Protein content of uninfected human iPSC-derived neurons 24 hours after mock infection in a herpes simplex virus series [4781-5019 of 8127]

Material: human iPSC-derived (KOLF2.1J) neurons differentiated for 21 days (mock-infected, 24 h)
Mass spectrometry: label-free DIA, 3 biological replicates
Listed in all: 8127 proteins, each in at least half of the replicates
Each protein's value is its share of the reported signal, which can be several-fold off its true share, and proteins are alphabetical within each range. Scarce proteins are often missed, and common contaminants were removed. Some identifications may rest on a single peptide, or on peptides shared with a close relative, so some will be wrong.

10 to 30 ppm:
AAMP; ABLIM3; ACAP2; ACVR1B; ADARB1; ADCY6; AHDC1; AK5; ANKLE2; APC2; ARHGEF17; ARHGEF4; ATP13A2; ATP4A.
ATRN; B4GALT7; BIRC2; BMPR2; BRAT1; BRI3BP; BTBD8; C17orf75; C1orf198; C6orf136; CASP9; CDK2; CHURC1; CMBL.
CNNM4; CNOT6; CNTN4; COMMD7; COQ8A; COX18; CPB1/CPA1; CPNE5/CPNE8; CPS1; CREBBP; CTDP1; CTU2; CYTH1; DAG1.
DCP1B; DDX3Y; DGAT1; DMWD; DNAJC17; DOC2B; DPH1; DPP6; EBNA1BP2; EIF2AK4; EPM2A; ERCC1; ERCC3; EXTL3.
FAM210A; FAR1; FAR2; FBXW11; FCF1; FGF2; FKBP15; FLYWCH1/FLYWCH2; GAREM2; GDAP2; GDPGP1; GNG12; GNPNAT1; GOLGB1.
GOSR1; GPR155; GPRASP2; GRK6; GRM1; GTF2H3; HEATR6; ICA1L; IFT140; INTS2; INTS6; INTS7; INTS8; INTS9.
IRF2BP1; IVNS1ABP; JAKMIP1; KBTBD7; KCNAB2; KCTD21/KCTD1; KLHL26; KLHL3; KPNA5; KRTCAP2; LARP4; LIG1; LIG4; LONP2.
LRBA; MAGT1; MAN2B2; MAP7D2; MAPK11; MBTD1; MCMBP; MED1; MED12; MED14; MED18; MEX3D; MGAT2; MICOS10.
MOCS2; MPG; MRPL53; MRPL57; MSRA; MT-CO3; NEUROG2; NFXL1; NSD2; NSUN5; NUDT1; NUP35; OGFOD1; OLFM2.
P4HA1; PACC1; PAM16; PCSK2; PDCD4; PHF23; PI4KB; PIK3C2A; PIKFYVE; PLPPR4; PML; PON2; POP4; POP7.
PPP2R1B; PRIM1; PRR3; PRUNE2; PTPMT1; PUM2; RABEPK; RB1; RBM27; RBM45; RCAN3; RCOR3; RIDA; RNF40.
RNF5; RPP38; RRBP1; RTN4RL2; S100A8; SAA4; SAMD4B; SAXO2; SCAF1; SCN2B; SCN9A; SDF2L1; SH3PXD2A; SHARPIN.
SIDT2; SIN3B; SLC16A7; SLC35E2B; SLC43A3; SMC4; SMG6; SNCB; ST8SIA1; ST8SIA3; STAMBPL1; STS; STXBP6; SURF2.
TBC1D23; TBL1X/TBL1Y/TBL1XR1; THBS1; TIMM13; TMA16; TMEM181; TMEM222; TMEM259; TOMM5; TPST1; TRPT1; TSPAN14; TTBK2; UBAC2.
UBR5; ULK1; USE1; USP46; WDR12; WDR70; YES1; YJU2; ZC3H14; ZNF346; ZNF512B.

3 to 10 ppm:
AMIGO1; ANXA3; ASPHD2; CHKB; DCAF5; DESI2; DPP10; DTD2; GDPD5; INTS15; KEAP1; LRFN5; MLH1; MORC3; MPHOSPH8; MTMR12; NMNAT1.
NMRK1; NUDT15; PCBD2; PEDS1; PTPRT; RAVER1; REEP6; RINT1; ROMO1; SEZ6L; SMC6; TBC1D22B; TDG; TSPAN2; ZNF316.